## Ly75, Lymphocyte antigen 75, Mus musculus

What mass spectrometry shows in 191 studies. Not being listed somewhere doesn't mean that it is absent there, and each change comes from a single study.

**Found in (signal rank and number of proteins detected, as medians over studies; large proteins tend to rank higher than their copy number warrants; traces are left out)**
cortical thymic epithelial cells	rank 100 of 2900 (1 study)
podocytes	rank 610 of 7400 (1 study)
Th17 cells	rank 670 of 6000 (1 study)
KP-1 cells	rank 600 of 3600 (1 study)
colon epithelial cells	rank 840 of 6800 (3 studies, 730 to 1600)
alveolar macrophages	rank 670 of 4000 (1 study)
thymus	rank 1000 of 7900 (2 studies, 890 to 1100)
rod photoreceptors	rank 390 of 1100 (1 study)
lymph node T cells	rank 1000 of 7000 (1 study)
colon epithelium (Mus musculus with Citrobacter rodentium)	rank 1100 of 6300 (1 study)
CLU177 cells	rank 1000 of 4100 (1 study)
KPK cells	rank 1000 of 3700 (1 study)
liver-recruited macrophages	rank 1300 of 4600 (1 study)
ovary	rank 1700 of 7900 (1 study)
muscle stem cells	rank 1600 of 6900 (1 study)
ML-1 cells	rank 1600 of 7000 (1 study)
pluripotent stem cells	rank 1600 of 7000 (1 study)
MutuDC cells	rank 1600 of 6400 (1 study)
hepatoma cells	rank 2000 of 8600 (1 study)
gastruloids	rank 1500 of 5000 (1 study)
E0771 cells	rank 1600 of 6000 (1 study)
bone marrow neutrophils	rank 1400 of 4000 (3 studies, 1400 to 1600)
mIMCD-3 cells	rank 1600 of 5100 (2 studies, 1300 to 1900)
lung fibroblasts	rank 2000 of 7100 (1 study)
embryonic stem cells	rank 1800 of 5600 (17 studies, middle half 1600 to 2300)
B cells	rank 2000 of 6800 (2 studies, 600 to 3400)
LM3 cells	rank 1900 of 5800 (1 study)
embryonic fibroblasts	rank 2000 of 6400 (17 studies, middle half 1200 to 2500)
brain endothelial cells	rank 1900 of 4900 (4 studies, 1700 to 2700)
activated B cells	rank 2400 of 7800 (2 studies, 1600 to 3100)
Th2 cells	rank 2300 of 7200 (2 studies, 1000 to 3600)
cerebral microvessels	rank 1300 of 2300 (1 study)
GT1-7 cells	rank 1700 of 3700 (1 study)
MPC3 cells	rank 1400 of 2500 (1 study)
NIH-3T3 cells	rank 2300 of 6800 (3 studies, 1400 to 3100)
primary myoblasts	rank 2000 of 5000 (2 studies, 1500 to 2500)
cytotoxic T cells	rank 2400 of 6700 (4 studies, 2100 to 3800)
CGR8 cells	rank 2300 of 6000 (1 study)
spleen T cells	rank 1800 of 3300 (1 study)
activated CD4+ T cells	rank 2100 of 4600 (2 studies, 1900 to 2300)
fibroblasts	rank 2100 of 4800 (1 study)
LLC cells	rank 2300 of 5500 (1 study)
pancreatic cancer cells	rank 2600 of 7100 (1 study)
CD8+ T cells	rank 2600 of 6900 (8 studies, middle half 2400 to 3100)
naive CD8+ T cells	rank 2200 of 4700 (2 studies, 1900 to 2400)
kidney glomerulus	rank 3000 of 8800 (1 study)
activated splenocytes	rank 2300 of 5000 (1 study)
naive CD4+ T cells	rank 2100 of 4200 (2 studies, 1400 to 2700)
colon	rank 3100 of 8800 (3 studies, 540 to 3600)
intestinal epithelial cells	rank 2800 of 7300 (1 study)
γδT17 cells	rank 2600 of 6100 (1 study)
ileum	rank 2600 of 6100 (1 study)
C2C12 cells	rank 2800 of 7200 (1 study)
small intestine epithelium	rank 2300 of 4900 (1 study)
T-cell blasts	rank 2200 of 4100 (1 study)
T cells	rank 2700 of 6100 (3 studies, 1900 to 4100)
CD4+ T cells	rank 3000 of 7100 (6 studies, 970 to 4600)
small intestine	rank 2800 of 6000 (2 studies, 2400 to 3200)
jejunum	rank 3200 of 7600 (2 studies, 2600 to 3900)
bone marrow-derived dendritic cells	rank 2100 of 3200 (1 study)
Hepa 1-6 cells	rank 3300 of 7800 (1 study)
distal colon	rank 3000 of 6000 (1 study)
forebrain	rank 3400 of 7600 (1 study)
C2C12 myotubes	rank 2900 of 5400 (2 studies, 2500 to 3300)
spleen	rank 3600 of 8100 (5 studies, 2200 to 5000)
cecum	rank 2600 of 4200 (1 study)
proximal colon	rank 3100 of 5900 (1 study)
kidney medullary cells	rank 2700 of 4200 (1 study)
lung tumor	rank 3000 of 5500 (1 study)
intestine	rank 2800 of 4500 (3 studies, 890 to 3200)
skeletal muscle	rank 3400 of 6600 (2 studies, 1900 to 4900)
anterior presomitic mesoderm	rank 3600 of 7500 (1 study)
spleen B cells	rank 3200 of 5900 (2 studies, 3100 to 3400)
somites	rank 3700 of 7500 (1 study)
small cell lung cancer cells	rank 3200 of 5700 (1 study)
calvaria	rank 2900 of 4600 (1 study)
Pfa1 cells	rank 2700 of 4100 (1 study)
pelvis	rank 3400 of 6100 (1 study)
femur	rank 3400 of 6200 (1 study)
embryo	rank 3300 of 5700 (1 study)
forearm bone	rank 3600 of 6400 (1 study)
thoracic aorta	rank 4000 of 7900 (1 study)
lung neutrophils	rank 2900 of 4200 (1 study)
posterior presomitic mesoderm	rank 4000 of 7400 (1 study)
colon (Mus musculus with Citrobacter rodentium)	rank 3200 of 4700 (1 study)
MEF cells	rank 3400 of 5100 (1 study)
blood myeloid cells	rank 3800 of 6000 (1 study)
head	rank 3900 of 5800 (1 study)
lung	rank 4300 of 6800 (6 studies, 1100 to 6300)
liver	rank 4100 of 6100 (6 studies, 3200 to 5100)
Neuro-2a cells	rank 4600 of 7200 (2 studies, 4100 to 5000)
hippocampus	rank 4400 of 6700 (1 study)
B16-F10 cells	rank 4800 of 7400 (1 study)
spinal cord macrophages	rank 5100 of 8400 (1 study)
embryo head	rank 5100 of 7400 (1 study)

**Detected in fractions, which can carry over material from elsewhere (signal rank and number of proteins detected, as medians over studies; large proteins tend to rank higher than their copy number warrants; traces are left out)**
embryonic stem cells, cell surface	rank 5 of 1000 (1 study)
embryonic fibroblasts, cell surface	rank 28 of 570 (1 study)
M1 myeloid leukemia cells, cell surface	rank 84 of 800 (1 study)
T-cell blasts, exosomes	rank 220 of 3100 (1 study)
intestine, integral membranes	rank 180 of 1900 (1 study)
splenic dendritic cells, plasma membrane	rank 180 of 1400 (1 study)
T-cell blasts, T-cell immunological synaptosomes	rank 320 of 3300 (1 study)
E0771 LM2 cells, plasma membrane	rank 360 of 3300 (1 study)
cytotoxic T cells, extracellular vesicles	rank 370 of 1500 (1 study)
dermal microvascular endothelial cells, extracellular vesicles	rank 770 of 3300 (1 study)
embryonic fibroblasts, membranes	rank 980 of 3700 (1 study)
GT1-7 cells, light organelle pellet	rank 1000 of 3500 (1 study)
MH-S cells, extracellular vesicles	rank 1200 of 4300 (1 study)
small intestinal epithelial cells, membranes	rank 1700 of 6400 (1 study)

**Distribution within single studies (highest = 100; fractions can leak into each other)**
lung 100, spleen 21, thymus 12
fractions of 4T1 cells: 2800 g pellet 100, motile vesicles 59, large extracellular vesicles 53, small extracellular vesicles 28, down to blebbisomes 22

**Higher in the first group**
LPS + IL-4 stimulation vs naive, in primary B cells from mouse lymph nodes, activated in culture: 1.5× (n=3)
activated vs naive, in primary B cells from mouse lymph nodes: 2.3× (n=3)
LPS and IL-4 (24 h) vs naive, in CD19+ B cells sorted from lymph nodes of adult C57BL/6 mice: 1.5× (n=3)
TLR9 ligand added vs none, in wild-type B cells stimulated with anti-IgM and anti-CD40, in splenic CD23+ B cells from mice, purified and stimulated in vitro: 1.6× (n=4)
TLR9 ligand added vs none, in Rock1 knockout B cells stimulated with anti-IgM and anti-CD40, in splenic CD23+ B cells from mice, purified and stimulated in vitro: 1.4× (n=4)
anti-CD40 + IL-4 (40 h) vs naive, in B cells purified from lymph nodes of adult C57BL/6 mice: 4.5× (n=3)
anti-IgM + anti-CD40 (40 h) vs naive, in B cells purified from lymph nodes of adult C57BL/6 mice: 2.3× (n=3)
anti-IgM + anti-CD40 + IL-4 (40 h) vs naive, in B cells purified from lymph nodes of adult C57BL/6 mice: 2.9× (n=3)
anti-IgM + IL-4 (40 h) vs naive, in B cells purified from lymph nodes of adult C57BL/6 mice: 2.3× (n=3)
Compound 27 Elovl1 inhibitor (7 days) vs vehicle, in membrane fraction of bone marrow cells from INR leukemic mice co-cultured with bone marrow endothelial cells: 1.6× (n=3)
Candida albicans infection (5 days) vs PBS injection, in flow-sorted bone marrow neutrophils of adult mice: 1.8× (n=3)
CYLD-deficient vs wild-type, day 3 of reprogramming, in mouse embryonic fibroblasts and early iPSC colonies during reprogramming with Yamanaka factors: 2.5× (n=3)
CYLD-deficient vs wild-type, day 4 of reprogramming, in mouse embryonic fibroblasts and early iPSC colonies during reprogramming with Yamanaka factors: 2.5× (n=3)
2i + LIF medium vs serum + LIF medium, in 46C mouse embryonic stem cells: 2.2× (n=2)
day 4 neutrophils vs day 0 progenitors, control cells, in neutrophils differentiated from mouse Hoxb8 cells for 4 days vs mouse Hoxb8 cell-derived progenitors, before differentiation: quantified only in d4 control (n=3)
Slc6a6 (TauT) knockout vs wild type, in Lin-negative leukemia stem cells sorted from spleens of leukemic mice: 5.9× (n=5)
CGI-58 ASO vs control ASO, both on CDAHFD, in liver of mice fed a choline-deficient, L-amino acid-defined, high-fat diet: 1.6× (n=6)
CCl4 vs olive oil control, in liver of male C57BL/6 mice: 1.4× (n=3)
hepatocyte Tsc1 knockout vs wild type, in livers of adult female mice after 24 h fasting: 1.5× (n=4)
hepatocyte Tsc1 knockout with RagA GTP vs wild type, in livers of adult female mice after 24 h fasting: 1.6× (n=4)
liver-specific Lonp1 knockout vs wild type, in liver of mice: 3.8× (n=3)
hepatocyte-specific Atg7 knockout vs control, in cytoplasmic fraction of livers from 3-month-old C57BL/6 mice: 5.8×
bleomycin-induced fibrosis at day 28 vs healthy day 0, in lung tissue of mice: 1.6× (n=4)
MARCH1 overexpression vs control vector, in cell-surface proteins captured from mouse M1 myeloid leukemia cells: 1.7× (n=5)
LPS (100 ng/ml, 24 h) vs untrained, in macrophages differentiated in culture from mouse Hoxb8 progenitors with M-CSF: 2× (n=4)
poly(I:C) (10 µg/ml, 24 h) vs untrained, in macrophages differentiated in culture from mouse Hoxb8 progenitors with M-CSF: 2× (n=4)
day 21 vs day 7 of osteogenic differentiation, in matrix vesicles isolated from extracellular matrix of MC3T3-E1 mouse osteoblast cultures: 1.5× (n=3)
tirapazamine-resistant subline (kept in 5 µM tirapazamine) vs parental line, in mouse MH22a hepatoma cells: 1.5× (n=3)
4 weeks vs 1 week of age, in spleen of C57BL/6J mice: 2.9× (n=10)

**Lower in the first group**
trametinib plus nintedanib (3 days) vs untreated, in secreted proteins in concentrated culture supernatant of mouse 9091 pancreatic cancer cells: 3.2× (n=3)
trametinib plus nintedanib (7 days) vs untreated, in secreted proteins in concentrated culture supernatant of mouse 9091 pancreatic cancer cells: quantified only in 9091 control (n=3)
day 3 vs day 0 of reprogramming, wild-type, in mouse embryonic fibroblasts and early iPSC colonies during reprogramming with Yamanaka factors: 3× (n=3)
day 3 vs day 0 of reprogramming, CYLD-deficient, in mouse embryonic fibroblasts and early iPSC colonies during reprogramming with Yamanaka factors: 1.7× (n=3)
24 h of epiblast-like cell induction vs untreated, in mouse embryonic stem cells (E14TG2a) differentiated towards epiblast-like cells: 1.7× (n=4)
48 h of epiblast-like cell induction vs untreated, in mouse embryonic stem cells (E14TG2a) differentiated towards epiblast-like cells: 11× (n=4)
72 h of epiblast-like cell induction vs untreated, in mouse embryonic stem cells (E14TG2a) differentiated towards epiblast-like cells: 12× (n=4)
2iL to serum/LIF for 1 day vs 2iL, in mouse E14Tg2a embryonic stem cells: 2.1× (n=3)
2iL to serum/LIF for 3 days vs 2iL, in mouse E14Tg2a embryonic stem cells: 3.6× (n=3)
2iL to serum/LIF for 7 days vs 2iL, in mouse E14Tg2a embryonic stem cells: 3.1× (n=3)
50 nM rapamycin (40 h) vs DMSO in Elp3 knockout cells, in mouse EPP2 pancreatic cancer cells with doxycycline-induced Cas9: 1.5× (n=5)
48 h vs 0 h, in mouse embryonic stem cell-derived gastruloids: 29× (n=3)
72 h vs 0 h, in mouse embryonic stem cell-derived gastruloids: 43× (n=3)
96 h vs 0 h, in mouse embryonic stem cell-derived gastruloids: 13× (n=3)
120 h vs 0 h, in mouse embryonic stem cell-derived gastruloids: 6.7× (n=3)
6-AN/Cys@ZIF-8 (24 h) vs untreated, in mouse Hepa1-6 hepatoma cells: 1.8× (n=4)
RNF185 shRNA knockdown vs empty pLKO vector control, in mouse prostate cancer MPC3 cells: 1.9× (n=3)
BB94 vs DMSO, in conditioned medium of cultured pancreatic cancer cells derived from KPCP mouse tumors: 2.6× (n=3)

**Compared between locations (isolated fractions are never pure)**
MoVes vs small EVs, in extracellular vesicles from mouse 4T1 breast cancer cells: 2.4× higher (n=3)
brain capillary fraction vs whole brain lysate, in Mus musculus: 33× higher (n=4)
isolated brain endothelial cells vs full brain tissue, in Mus musculus: 76× higher (n=4)
GFP-positive interneurons vs GFP-negative cells, both from sham mice, in Mus musculus: 3.2× higher (n=6)
cTECs vs mTECs, in Mus musculus: 2× higher (n=3)
villi vs crypts, both pair-fed, in Mus musculus: 3× higher (n=7)
lung vs kidney, in Mus musculus: quantified only in lung (n=3)
pDC vs cDC1, in Mus musculus: 11× lower (n=4)
TIS vs parental cell lysate, in Mus musculus T-cell blasts: 35× higher (n=3)
exosomes vs parental cell lysate, in Mus musculus T-cell blasts: 88× higher (n=3)
TIS vs parental cell lysate, in Mus musculus T-cell blasts: 16× higher (n=3)
exosomes vs parental cell lysate, in Mus musculus T-cell blasts: 39× higher (n=3)
thymus vs spleen, in Mus musculus: 2× lower (n=3)

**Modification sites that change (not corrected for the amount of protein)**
S1704 phosphorylation (Q60767): HBSS starvation (1 h) vs fed DMEM, in ULK1-re-expressing cells, in ULK1/ULK2 double knockout mouse embryonic fibroblasts: 1.6× higher (n=5)